**PE O-40:3**

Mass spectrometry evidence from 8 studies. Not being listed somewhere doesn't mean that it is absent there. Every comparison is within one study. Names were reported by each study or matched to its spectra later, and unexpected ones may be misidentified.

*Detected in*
* liver (Mus musculus) | 2 studies
* brain organoids (Homo sapiens) | 1 study
* MIA PaCa-2 cells (Homo sapiens) | 1 study
* frontal cortex (Homo sapiens) | 1 study
* ear skin (Mus musculus) | 1 study
* small intestine (Mus musculus) | 1 study
* epididymal adipose tissue (Mus musculus) | 1 study
* cerebral cortex (Mus musculus) | 1 study
* skeletal muscle (Mus musculus) | 1 study
* brain (Mus musculus) | 1 study
* spinal cord (Mus musculus) | 1 study
* blood serum (Mus musculus) | 1 study

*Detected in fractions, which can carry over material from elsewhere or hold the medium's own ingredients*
* frontal cortex, extracellular vesicles (Homo sapiens) | 1 study

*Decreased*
* Cre-positive (Myrf loss) vs Cre-negative, 12 weeks after tamoxifen — brain of Plp1-iCKO-Myrf mice — 2.3× (n=5)
* Cre-positive (Myrf loss) vs Cre-negative, 18 weeks after tamoxifen — brain of Plp1-iCKO-Myrf mice — 1.9× (n=6)
* Cre-positive (Myrf loss) vs Cre-negative, 24 weeks after tamoxifen — brain of Plp1-iCKO-Myrf mice — 2.5× (n=4)
* Cre-positive (Myrf loss) vs Cre-negative, 12 weeks after tamoxifen — spinal cord of Plp1-iCKO-Myrf mice — 7.4× (n=5)
* Cre-positive (Myrf loss) vs Cre-negative, 18 weeks after tamoxifen — spinal cord of Plp1-iCKO-Myrf mice — 8.7× (n=8)
* Cre-positive (Myrf loss) vs Cre-negative, 24 weeks after tamoxifen — spinal cord of Plp1-iCKO-Myrf mice — 7.2× (n=3)